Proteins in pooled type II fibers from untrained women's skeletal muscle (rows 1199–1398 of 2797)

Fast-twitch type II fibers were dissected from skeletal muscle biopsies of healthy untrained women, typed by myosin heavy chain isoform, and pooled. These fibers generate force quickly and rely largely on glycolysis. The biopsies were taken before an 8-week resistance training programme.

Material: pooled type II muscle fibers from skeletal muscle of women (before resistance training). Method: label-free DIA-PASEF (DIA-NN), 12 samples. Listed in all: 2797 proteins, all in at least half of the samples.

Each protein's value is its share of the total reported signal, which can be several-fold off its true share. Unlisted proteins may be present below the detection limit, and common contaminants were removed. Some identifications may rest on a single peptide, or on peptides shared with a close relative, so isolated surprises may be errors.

| Gene | Accession | Name | Amount (ppm) | Detected in |
| --- | --- | --- | --- | --- |
| ACTN4 | O43707 | Alpha-actinin-4 | 65 | 12/12 |
| SSR1 | P43307 | Translocon-associated protein subunit alpha | 65 | 12/12 |
| RPL7 | P18124 | Large ribosomal subunit protein uL30 | 65 | 12/12 |
| MTARC2 | Q969Z3 | Mitochondrial amidoxime reducing component 2 | 65 | 11/12 |
| GSPT1 | P15170 | Eukaryotic peptide chain release factor GTP-binding subunit ERF3A | 65 | 12/12 |
| PPM1A | P35813 | Protein phosphatase 1A | 65 | 12/12 |
| CPPED1 | Q9BRF8 | Serine/threonine-protein phosphatase CPPED1 | 65 | 12/12 |
| PDPR | Q8NCN5 | Pyruvate dehydrogenase phosphatase regulatory subunit, mitochondrial | 65 | 10/12 |
| DPYSL3 | Q14195 | Dihydropyrimidinase-related protein 3 | 65 | 12/12 |
| H1-2 | P16403 | Histone H1.2 | 65 | 12/12 |
| CMC1 | Q7Z7K0 | COX assembly mitochondrial protein homolog | 65 | 12/12 |
| RPL12 | P30050 | Large ribosomal subunit protein uL11 | 65 | 11/12 |
| PSMD6 | Q15008 | 26S proteasome non-ATPase regulatory subunit 6 | 65 | 12/12 |
| DMAC2L | Q99766 | ATP synthase subunit s, mitochondrial | 64 | 12/12 |
| TM9SF2 | Q99805 | Transmembrane 9 superfamily member 2 | 64 | 10/12 |
| TMEM70 | Q9BUB7 | Transmembrane protein 70, mitochondrial | 64 | 11/12 |
| CYRIB | Q9NUQ9 | CYFIP-related Rac1 interactor B | 64 | 12/12 |
| SEC31A | O94979 | Protein transport protein Sec31A | 64 | 12/12 |
| C4A | P0C0L4 | Complement C4-A | 64 | 12/12 |
| CNDP2 | Q96KP4 | Cytosolic non-specific dipeptidase | 64 | 12/12 |
| TACC2 | O95359 | Transforming acidic coiled-coil-containing protein 2 | 64 | 12/12 |
| PDLIM1 | O00151 | PDZ and LIM domain protein 1 | 64 | 12/12 |
| UBE2I | P63279 | SUMO-conjugating enzyme UBC9 | 64 | 12/12 |
| SERPINA4 | P29622 | Kallistatin | 64 | 11/12 |
| GLUD1 | P00367 | Glutamate dehydrogenase 1, mitochondrial | 64 | 12/12 |
| TXNDC12 | O95881 | Thioredoxin domain-containing protein 12 | 63 | 11/12 |
| RAD23B | P54727 | UV excision repair protein RAD23 homolog B | 63 | 12/12 |
| TRDN | Q13061 | Triadin | 63 | 12/12 |
| MAN2C1 | Q9NTJ4 | Alpha-mannosidase 2C1 | 63 | 12/12 |
| RBM19 | Q9Y4C8 | Probable RNA-binding protein 19 | 63 | 12/12 |
| PHYKPL | Q8IUZ5 | 5-phosphohydroxy-L-lysine phospho-lyase | 63 | 12/12 |
| TMED9 | Q9BVK6 | Transmembrane emp24 domain-containing protein 9 | 63 | 12/12 |
| ANXA4 | P09525 | Annexin A4 | 63 | 12/12 |
| EIF3H | O15372 | Eukaryotic translation initiation factor 3 subunit H | 62 | 12/12 |
| IGFN1 | Q86VF2 | Immunoglobulin-like and fibronectin type III domain-containing protein 1 | 62 | 9/12 |
| COPS8 | Q99627 | COP9 signalosome complex subunit 8 | 62 | 12/12 |
| NEDD8 | Q15843 | Ubiquitin-like protein NEDD8 | 62 | 12/12 |
| KCTD12 | Q96CX2 | BTB/POZ domain-containing protein KCTD12 | 62 | 12/12 |
| SRSF4 | Q08170 | Serine/arginine-rich splicing factor 4 | 62 | 12/12 |
| RPL22 | P35268 | Large ribosomal subunit protein eL22 | 62 | 12/12 |
| HDHD5 | Q9BXW7 | Haloacid dehalogenase-like hydrolase domain-containing 5 | 62 | 12/12 |
| USO1 | O60763 | General vesicular transport factor p115 | 62 | 12/12 |
| NAGK | Q9UJ70 | N-acetyl-D-glucosamine kinase | 62 | 11/12 |
| RPS4X | P62701 | Small ribosomal subunit protein eS4, X isoform | 62 | 12/12 |
| PSMC5 | P62195 | 26S proteasome regulatory subunit 8 | 62 | 12/12 |
| RPS20 | P60866 | Small ribosomal subunit protein uS10 | 62 | 12/12 |
| RPIA | P49247 | Ribose-5-phosphate isomerase | 62 | 12/12 |
| MCU | Q8NE86 | Calcium uniporter protein, mitochondrial | 62 | 12/12 |
| ATOX1 | O00244 | Copper transport protein ATOX1 | 62 | 12/12 |
| EPRS1 | P07814 | Bifunctional glutamate/proline--tRNA ligase | 61 | 12/12 |
| GDI1 | P31150 | Rab GDP dissociation inhibitor alpha | 61 | 12/12 |
| ATAD1 | Q8NBU5 | Outer mitochondrial transmembrane helix translocase | 61 | 12/12 |
| NGRN | Q9NPE2 | Neugrin | 61 | 11/12 |
| ETHE1 | O95571 | Persulfide dioxygenase ETHE1, mitochondrial | 61 | 12/12 |
| NIT1 | Q86X76 | Deaminated glutathione amidase | 61 | 12/12 |
| ALDH6A1 | Q02252 | Methylmalonate-semialdehyde/malonate-semialdehyde dehydrogenase [acylating], mitochondrial | 61 | 12/12 |
| RMDN1 | Q96DB5 | Regulator of microtubule dynamics protein 1 | 61 | 12/12 |
| DARS2 | Q6PI48 | Aspartate--tRNA ligase, mitochondrial | 61 | 12/12 |
| GALT | P07902 | Galactose-1-phosphate uridylyltransferase | 61 | 11/12 |
| CAND1 | Q86VP6 | Cullin-associated NEDD8-dissociated protein 1 | 61 | 11/12 |
| PARP1 | P09874 | Poly [ADP-ribose] polymerase 1 | 61 | 12/12 |
| TMX1 | Q9H3N1 | Thioredoxin-related transmembrane protein 1 | 61 | 12/12 |
| GCLM | P48507 | Glutamate--cysteine ligase regulatory subunit | 61 | 12/12 |
| VPS4A | Q9UN37 | Vacuolar protein sorting-associated protein 4A | 61 | 12/12 |
| PFDN2 | Q9UHV9 | Prefoldin subunit 2 | 60 | 12/12 |
| A1BG | P04217 | Alpha-1B-glycoprotein | 60 | 12/12 |
| CST3 | P01034 | Cystatin-C | 60 | 11/12 |
| PSMD3 | O43242 | 26S proteasome non-ATPase regulatory subunit 3 | 60 | 12/12 |
| LSS | P48449 | Lanosterol synthase | 60 | 12/12 |
| ABCE1 | P61221 | ATP-binding cassette sub-family E member 1 | 60 | 12/12 |
| HYI | Q5T013 | Putative hydroxypyruvate isomerase | 60 | 11/12 |
| SBDS | Q9Y3A5 | Ribosome maturation protein SBDS | 60 | 12/12 |
| PPP2R5D | Q14738 | Serine/threonine-protein phosphatase 2A 56 kDa regulatory subunit delta isoform | 60 | 12/12 |
| GLRX5 | Q86SX6 | Glutaredoxin-related protein 5, mitochondrial | 60 | 12/12 |
| IAH1 | Q2TAA2 | Isoamyl acetate-hydrolyzing esterase 1 homolog | 60 | 12/12 |
| OSBPL1A | Q9BXW6 | Oxysterol-binding protein-related protein 1 | 60 | 12/12 |
| ABRAXAS2 | Q15018 | BRISC complex subunit Abraxas 2 | 59 | 12/12 |
| PSMD12 | O00232 | 26S proteasome non-ATPase regulatory subunit 12 | 59 | 12/12 |
| NDUFAF7 | Q7L592 | Protein arginine methyltransferase NDUFAF7, mitochondrial | 59 | 12/12 |
| HNRNPL | P14866 | Heterogeneous nuclear ribonucleoprotein L | 59 | 12/12 |
| PPP1R14C | Q8TAE6 | Protein phosphatase 1 regulatory subunit 14C | 59 | 11/12 |
| ADPRS | Q9NX46 | ADP-ribosylhydrolase ARH3 | 59 | 12/12 |
| ACOT13 | Q9NPJ3 | Acyl-coenzyme A thioesterase 13 | 59 | 12/12 |
| RRAS | P10301 | Ras-related protein R-Ras | 59 | 12/12 |
| TFAM | Q00059 | Transcription factor A, mitochondrial | 59 | 12/12 |
| MYL6B | P14649 | Myosin light chain 6B | 59 | 12/12 |
| RBBP7 | Q16576 | Histone-binding protein RBBP7 | 58 | 12/12 |
| MCM7 | P33993 | DNA replication licensing factor MCM7 | 58 | 10/12 |
| TCP1 | P17987 | T-complex protein 1 subunit alpha | 58 | 12/12 |
| STXBP3 | O00186 | Syntaxin-binding protein 3 | 58 | 12/12 |
| HLA-DRB1 | P01911 | HLA class II histocompatibility antigen, DRB1 beta chain | 58 | 11/12 |
| NAPRT | Q6XQN6 | Nicotinate phosphoribosyltransferase | 58 | 12/12 |
| STUB1 | Q9UNE7 | E3 ubiquitin-protein ligase CHIP | 58 | 12/12 |
| SCP2 | P22307 | Sterol carrier protein 2 | 58 | 12/12 |
| PMPCA | Q10713 | Mitochondrial-processing peptidase subunit alpha | 58 | 12/12 |
| NDUFAF6 | Q330K2 | NADH dehydrogenase (ubiquinone) complex I, assembly factor 6 | 58 | 12/12 |
| NEK7 | Q8TDX7 | Serine/threonine-protein kinase Nek7 | 58 | 12/12 |
| OSBP | P22059 | Oxysterol-binding protein 1 | 57 | 12/12 |
| FN1 | P02751 | Fibronectin | 57 | 12/12 |
| MRPL12 | P52815 | Large ribosomal subunit protein bL12m | 57 | 12/12 |
| MOB4 | Q9Y3A3 | MOB-like protein phocein | 57 | 12/12 |
| SPPL2A | Q8TCT8 | Signal peptide peptidase-like 2A | 57 | 12/12 |
| TIPRL | O75663 | TIP41-like protein | 57 | 12/12 |
| VPS13C | Q709C8 | Intermembrane lipid transfer protein VPS13C | 57 | 11/12 |
| CALD1 | Q05682 | Caldesmon | 57 | 12/12 |
| DHTKD1 | Q96HY7 | 2-oxoadipate dehydrogenase complex component E1 | 57 | 11/12 |
| H1-0 | P07305 | Histone H1.0 | 57 | 12/12 |
| MYO18A | Q92614 | Unconventional myosin-XVIIIa | 57 | 12/12 |
| RCN2 | Q14257 | Reticulocalbin-2 | 57 | 12/12 |
| ADH1B | P00325 | All-trans-retinol dehydrogenase [NAD(+)] ADH1B | 57 | 12/12 |
| DYNLRB1 | Q9NP97 | Dynein light chain roadblock-type 1 | 57 | 12/12 |
| NLN | Q9BYT8 | Neurolysin, mitochondrial | 57 | 12/12 |
| SLC2A1 | P11166 | Solute carrier family 2, facilitated glucose transporter member 1 | 57 | 12/12 |
| ASPN | Q9BXN1 | Asporin | 57 | 12/12 |
| SEC24C | P53992 | Protein transport protein Sec24C | 57 | 12/12 |
| FBLN5 | Q9UBX5 | Fibulin-5 | 56 | 12/12 |
| PURB | Q96QR8 | Transcriptional regulator protein Pur-beta | 56 | 12/12 |
| H2BC20P | Q6DN03 | Putative histone H2B type 2-C | 56 | 11/12 |
| LRRC39 | Q96DD0 | Leucine-rich repeat-containing protein 39 | 56 | 12/12 |
| PAIP1 | Q9H074 | Polyadenylate-binding protein-interacting protein 1 | 56 | 10/12 |
| GNAS | P63092 | Guanine nucleotide-binding protein G(s) subunit alpha isoforms short | 56 | 12/12 |
| NME1 | P15531 | Nucleoside diphosphate kinase A | 56 | 12/12 |
| TECR | Q9NZ01 | Very-long-chain enoyl-CoA reductase | 56 | 12/12 |
| SVIL | O95425 | Supervillin | 56 | 12/12 |
| CLNS1A | P54105 | Methylosome subunit pICln | 56 | 12/12 |
| MYO1C | O00159 | Unconventional myosin-Ic | 56 | 12/12 |
| ADI1 | Q9BV57 | Acireductone dioxygenase | 56 | 12/12 |
| PABPC4 | Q13310 | Polyadenylate-binding protein 4 | 56 | 12/12 |
| HLA-DRA | P01903 | HLA class II histocompatibility antigen, DR alpha chain | 56 | 12/12 |
| GART | P22102 | Trifunctional purine biosynthetic protein adenosine-3 | 56 | 12/12 |
| GRSF1 | Q12849 | G-rich sequence factor 1 | 56 | 12/12 |
| COMMD3 | Q9UBI1 | COMM domain-containing protein 3 | 56 | 11/12 |
| MAGT1 | Q9H0U3 | Dolichyl-diphosphooligosaccharide--protein glycosyltransferase subunit MAGT1 | 55 | 10/12 |
| ATAD3A | Q9NVI7 | ATPase family AAA domain-containing protein 3A | 55 | 12/12 |
| ARHGAP17 | Q68EM7 | Rho GTPase-activating protein 17 | 55 | 11/12 |
| RRAS2 | P62070 | Ras-related protein R-Ras2 | 55 | 12/12 |
| PLG | P00747 | Plasminogen | 55 | 12/12 |
| PSMB7 | Q99436 | Proteasome subunit beta type-7 | 55 | 12/12 |
| MCEE | Q96PE7 | Methylmalonyl-CoA epimerase, mitochondrial | 55 | 12/12 |
| TBCC | Q15814 | Tubulin-specific chaperone C | 55 | 12/12 |
| S100A16 | Q96FQ6 | Protein S100-A16 | 55 | 12/12 |
| ITIH2 | P19823 | Inter-alpha-trypsin inhibitor heavy chain H2 | 55 | 12/12 |
| CREG1 | O75629 | Protein CREG1 | 55 | 12/12 |
| RETREG1 | Q9H6L5 | Reticulophagy regulator 1 | 55 | 12/12 |
| SARS2 | Q9NP81 | Serine--tRNA ligase, mitochondrial | 54 | 12/12 |
| PPBP | P02775 | Platelet basic protein | 54 | 10/12 |
| RPL7A | P62424 | Large ribosomal subunit protein eL8 | 54 | 12/12 |
| MFAP4 | P55083 | Microfibril-associated glycoprotein 4 | 54 | 12/12 |
| ARPC2 | O15144 | Actin-related protein 2/3 complex subunit 2 | 54 | 12/12 |
| IMPA2 | O14732 | Inositol monophosphatase 2 | 54 | 12/12 |
| PALMD | Q9NP74 | Palmdelphin | 54 | 12/12 |
| NFS1 | Q9Y697 | Cysteine desulfurase | 54 | 12/12 |
| ARHGAP1 | Q07960 | Rho GTPase-activating protein 1 | 54 | 12/12 |
| ANP32E | Q9BTT0 | Acidic leucine-rich nuclear phosphoprotein 32 family member E | 54 | 12/12 |
| PSMD1 | Q99460 | 26S proteasome non-ATPase regulatory subunit 1 | 54 | 12/12 |
| UBE3A | Q05086 | Ubiquitin-protein ligase E3A | 54 | 12/12 |
| GBF1 | Q92538 | Golgi-specific brefeldin A-resistance guanine nucleotide exchange factor 1 | 54 | 9/12 |
| H6PD | O95479 | GDH/6PGL endoplasmic bifunctional protein | 54 | 12/12 |
| SESN1 | Q9Y6P5 | Sestrin-1 | 53 | 12/12 |
| ACAD8 | Q9UKU7 | Isobutyryl-CoA dehydrogenase, mitochondrial | 53 | 12/12 |
| TMLHE | Q9NVH6 | Trimethyllysine dioxygenase, mitochondrial | 53 | 12/12 |
| CLTB | P09497 | Clathrin light chain B | 53 | 11/12 |
| PTCD3 | Q96EY7 | Small ribosomal subunit protein mS39 | 53 | 12/12 |
| NUP62 | P37198 | Nuclear pore glycoprotein p62 | 53 | 11/12 |
| GPX3 | P22352 | Glutathione peroxidase 3 | 53 | 11/12 |
| MAT2A | P31153 | S-adenosylmethionine synthase isoform type-2 | 53 | 12/12 |
| C11orf68 | Q9H3H3 | UPF0696 protein C11orf68 | 53 | 12/12 |
| SEC13 | P55735 | Protein SEC13 homolog | 53 | 12/12 |
| PPT1 | P50897 | Palmitoyl-protein thioesterase 1 | 53 | 10/12 |
| COA3 | Q9Y2R0 | Cytochrome c oxidase assembly factor 3 homolog, mitochondrial | 53 | 12/12 |
| ACSL3 | O95573 | Fatty acid CoA ligase Acsl3 | 53 | 12/12 |
| PUF60 | Q9UHX1 | Poly(U)-binding-splicing factor PUF60 | 53 | 11/12 |
| PEA15 | Q15121 | Astrocytic phosphoprotein PEA-15 | 53 | 12/12 |
| PSMD9 | O00233 | 26S proteasome non-ATPase regulatory subunit 9 | 53 | 12/12 |
| JPT1 | Q9UK76 | Jupiter microtubule associated homolog 1 | 53 | 12/12 |
| ATP6V1G1 | O75348 | V-type proton ATPase subunit G 1 | 52 | 12/12 |
| APOOL | Q6UXV4 | MICOS complex subunit MIC27 | 52 | 12/12 |
| SERBP1 | Q8NC51 | SERPINE1 mRNA-binding protein 1 | 52 | 12/12 |
| NIBAN1 | Q9BZQ8 | Protein Niban 1 | 52 | 12/12 |
| SLC27A1 | Q6PCB7 | Long-chain fatty acid transport protein 1 | 52 | 12/12 |
| TBCB | Q99426 | Tubulin-folding cofactor B | 52 | 11/12 |
| GCDH | Q92947 | Glutaryl-CoA dehydrogenase, mitochondrial | 52 | 12/12 |
| ARPC3 | O15145 | Actin-related protein 2/3 complex subunit 3 | 52 | 12/12 |
| MMUT | P22033 | Methylmalonyl-CoA mutase, mitochondrial | 52 | 12/12 |
| CDKN1B | P46527 | Cyclin-dependent kinase inhibitor 1B | 52 | 12/12 |
| DPP3 | Q9NY33 | Dipeptidyl peptidase 3 | 52 | 12/12 |
| FTL | P02792 | Ferritin light chain | 52 | 12/12 |
| TPM4 | P67936 | Tropomyosin alpha-4 chain | 52 | 12/12 |
| CROCC | Q5TZA2 | Rootletin | 52 | 10/12 |
| DNAJC21 | Q5F1R6 | DnaJ homolog subfamily C member 21 | 52 | 12/12 |
| FARSA | Q9Y285 | Phenylalanine--tRNA ligase alpha subunit | 52 | 11/12 |
| SLC2A4 | P14672 | Solute carrier family 2, facilitated glucose transporter member 4 | 51 | 12/12 |
| MTM1 | Q13496 | Myotubularin | 51 | 12/12 |
| TAGLN | Q01995 | Transgelin | 51 | 12/12 |
| HEXB | P07686 | Beta-hexosaminidase subunit beta | 51 | 6/12 |
| RO60 | P10155 | RNA-binding protein RO60 | 51 | 12/12 |
| RAB2A | P61019 | Ras-related protein Rab-2A | 51 | 12/12 |
| NDUFA3 | O95167 | NADH dehydrogenase [ubiquinone] 1 alpha subcomplex subunit 3 | 51 | 12/12 |
| SUB1 | P53999 | Activated RNA polymerase II transcriptional coactivator p15 | 51 | 11/12 |
| SERPINF1 | P36955 | Pigment epithelium-derived factor | 51 | 11/12 |